Pafah1b2 Platelet-activating factor acetylhydrolase IB subunit alpha2 in Rattus norvegicus

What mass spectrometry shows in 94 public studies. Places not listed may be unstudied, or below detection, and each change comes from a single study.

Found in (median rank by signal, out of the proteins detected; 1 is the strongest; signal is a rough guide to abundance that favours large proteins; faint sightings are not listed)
cerebellum molecular layer  #260 of 5100 (1 study)
PC12 cells  #220 of 3600 (3 studies, 210 to 910)
ovary  #180 of 2400 (1 study)
cerebellar white matter  #330 of 4900 (1 study)
cultured neuronal cells  #420 of 6300 (1 study)
spinal cord  #400 of 5500 (4 studies, 220 to 540)
brain  #360 of 3200 (9 studies, middle half 200 to 450)
spinal dorsal horn  #260 of 1700 (1 study)
cochlea  #360 of 2000 (1 study)
cerebral cortex  #520 of 3900 (1 study)
testis  #460 of 3000 (4 studies, 280 to 1000)
cardiac fibroblasts  #460 of 2800 (1 study)
hippocampus  #570 of 4200 (10 studies, middle half 450 to 1000)
NR8383 cells  #540 of 3700 (2 studies, 440 to 640)
bone marrow mesenchymal stromal cells  #780 of 7300 (1 study)
Sertoli cells  #640 of 4400 (1 study)
neocortex  #560 of 3300 (1 study)
submandibular gland  #680 of 4700 (1 study)
cortical neurons  #610 of 3300 (2 studies, 380 to 840)
spermatocytes  #730 of 4300 (1 study)
lung  #830 of 5100 (3 studies, 670 to 1200)
cardiomyocytes  #700 of 3500 (4 studies, 570 to 2100)
INS-1E cells  #1200 of 10000 (1 study)
astrocytes  #580 of 2200 (2 studies, 360 to 800)
C6 cells  #400 of 1100 (2 studies, 290 to 520)
medial amygdala  #840 of 4500 (1 study)
NR8383 macrophages  #480 of 1300 (1 study)
heart  #880 of 4200 (9 studies, middle half 760 to 1000)
oligodendrocyte precursor cells  #820 of 3400 (1 study)
bronchoalveolar lavage fluid  #470 of 1100 (1 study)
right atrium  #1100 of 5700 (1 study)
left atrium  #1100 of 5600 (1 study)
nucleus accumbens  #1100 of 5900 (2 studies, 220 to 2100)
spleen  #780 of 2600 (1 study)
kidney  #960 of 4000 (6 studies, 490 to 1700)
right ventricle  #1200 of 5300 (1 study)
atrial cardiomyocytes  #1100 of 4400 (1 study)
heart left ventricle  #940 of 3300 (2 studies, 860 to 1000)
prostate  #1000 of 3900 (1 study)
visual cortex  #740 of 1900 (1 study)
RCS cells  #980 of 3400 (1 study)
left ventricle  #1300 of 5400 (1 study)
spermatids  #1100 of 4200 (1 study)
retina  #480 of 690 (1 study)
liver  #1100 of 2800 (9 studies, middle half 1100 to 1500)
muscle  #790 of 1400 (1 study)
frontal cortex  #1700 of 5800 (2 studies, 620 to 2700)
primary hepatocytes  #1000 of 2200 (1 study)
INS-1 832/13 cells  #1300 of 3200 (1 study)
kidney tubules  #1900 of 5900 (1 study)
colon  #1100 of 1800 (1 study)
heart ventricle  #1200 of 2100 (1 study)
glomerulus  #2300 of 6200 (1 study)
neurointermediate lobe of pituitary  #2700 of 7400 (2 studies, 2400 to 3100)
skeletal muscle  #1700 of 2600 (2 studies, 1000 to 2400)
lateral septum  #2200 of 3800 (1 study)
trigeminal ganglion  #2600 of 4800 (1 study)
medial prefrontal cortex  #2900 of 4500 (1 study)
INS-1 cells  #3300 of 5000 (1 study)
primitive heart tube  #4200 of 7100 (1 study)
heart primordium  #5000 of 7200 (1 study)

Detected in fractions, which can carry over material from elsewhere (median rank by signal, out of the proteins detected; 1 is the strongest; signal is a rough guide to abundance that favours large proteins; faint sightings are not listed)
cultured neuronal cells, culture medium  #340 of 2900 (1 study)
PC12 cells, culture medium  #340 of 1900 (1 study)
prefrontal cortex, cytosol  #300 of 1200 (2 studies)
outer renal cortex, depleted of abundant proteins  #400 of 1500 (1 study)
INS-1E cells, cytoplasm  #870 of 6800 (1 study)
juxtamedullary renal cortex, depleted of abundant proteins  #440 of 1500 (1 study)
cultured neurons, membranes  #690 of 2300 (1 study)
hippocampus, synaptoneurosomes  #1100 of 3800 (1 study)
liver, microsomes  #1500 of 5400 (1 study)

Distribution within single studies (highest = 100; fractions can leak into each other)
brain 100, testis 87, lung 43, spleen 31, down to liver 15
testis 100, lung 73, kidney 53, skeletal muscle 25
fractions of INS-1E cells: cytoplasm 100, whole 58, nucleus 2, membranes 1

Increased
15 days vs day of myocardial infarction, untreated — heart tissue of rats — 1.6x (n=3)
7-day myotubes vs undifferentiated myoblasts — membrane-enriched fraction of rat L6 myoblast cell line differentiated into myotubes — 1.4x (n=3)

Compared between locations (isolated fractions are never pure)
brain vs liver — Rattus norvegicus — 5.2x higher (n=3)
membrane fraction vs total lysate — Rattus norvegicus INS-1E cells — 87x lower (n=3)
nucleus vs total lysate — Rattus norvegicus INS-1E cells — 32x lower (n=3)
kidney vs liver — Rattus norvegicus — 1.8x higher (n=3)
liver vs brain — Rattus norvegicus — 7x lower (n=8, technical repeats)
leg muscle vs kidney — Rattus norvegicus — 1.8x lower (n=4)
testis vs liver, both fresh frozen — Rattus norvegicus — 5.9x higher (n=4)
testis vs kidney — Rattus norvegicus — 1.9x higher (n=4)